HexCer 18:2;O2/20:0;O

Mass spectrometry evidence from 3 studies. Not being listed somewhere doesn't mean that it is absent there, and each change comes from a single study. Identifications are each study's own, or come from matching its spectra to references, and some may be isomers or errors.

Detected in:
- latex (Hevea brasiliensis)	1 study
- latex (Hevea guianensis)	1 study
- latex (Hevea pauciflora)	1 study
- latex (Hevea spruceana)	1 study
- stool (Homo sapiens)	1 study
- feces (Mus musculus)	1 study
- aerial parts (Oryza sativa)	1 study